Title: NTF2B Nuclear transport factor 2B in Arabidopsis thaliana

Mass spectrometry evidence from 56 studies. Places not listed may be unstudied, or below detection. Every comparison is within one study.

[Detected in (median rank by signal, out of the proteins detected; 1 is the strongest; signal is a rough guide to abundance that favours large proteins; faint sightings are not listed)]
* cell suspension culture: #510 of 4800 (1 study)
* seed: #600 of 4600 (2 studies, 540 to 660)
* seedling: #860 of 4000 (17 studies, middle half 680 to 1100)
* root: #1000 of 5700 (6 studies, 690 to 4300)
* leaf: #740 of 2700 (12 studies, middle half 600 to 1200)
* cultured cells: #920 of 3500 (3 studies, 830 to 1600)
* seedling (Arabidopsis thaliana with Actinacidiphila bryophytorum): #760 of 2400 (1 study)
* seedling (Arabidopsis thaliana with Actinacidiphila cocklensis): #840 of 2400 (1 study)
* leaf epidermis: #1100 of 3700 (1 study)
* whole plant: #1200 of 4600 (5 studies, 360 to 1600)
* leaf epidermis (Arabidopsis thaliana with Fusarium graminearum): #1300 of 3600 (1 study)
* shoot: #1600 of 4400 (5 studies, 880 to 2700)
* dry seed: #1300 of 2800 (1 study)
* rosette: #1400 of 3100 (4 studies, 370 to 2200)

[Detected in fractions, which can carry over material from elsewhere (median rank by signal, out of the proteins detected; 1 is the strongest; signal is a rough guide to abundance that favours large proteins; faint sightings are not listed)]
* cell suspension culture, soluble fraction: #95 of 6000 (1 study)
* chloroplasts: #600 of 3700 (1 study)
* seed, monosomes: #1500 of 5900 (1 study)
* seed, polysomes: #1600 of 6400 (1 study)

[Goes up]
* lincomycin vs untreated, in Col-0 [6-day-old Arabidopsis thaliana Col-0 seedlings]: 1.7× (n=3)
* var1-1 mutant vs wild type, under cold stress at 12 °C [whole Arabidopsis thaliana plants]: 1.9× (n=3)

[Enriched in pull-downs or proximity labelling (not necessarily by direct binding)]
* K48-linked tetraubiquitin pull-down vs monoubiquitin [pull-downs from leaves of four-week-old Arabidopsis thaliana plants 24 h after inoculation with Pseudomonas syringae pv. maculicola ES4326]: 2.7× (n=3)
* K48-linked tetraubiquitin pull-down vs monoubiquitin [pull-downs from leaves of four-week-old Arabidopsis thaliana plants 24 h after spraying with 0.5 mM salicylic acid]: 2× (n=3)

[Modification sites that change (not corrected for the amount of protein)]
* K11 ubiquitination (K-ε-GG) (Q9C7F5): dexamethasone (10 µM, 6 h, VND7 induction) vs mock, in VND7-VP16-GR line [10-day-old Arabidopsis thaliana seedlings]: 1.9× lower (n=4)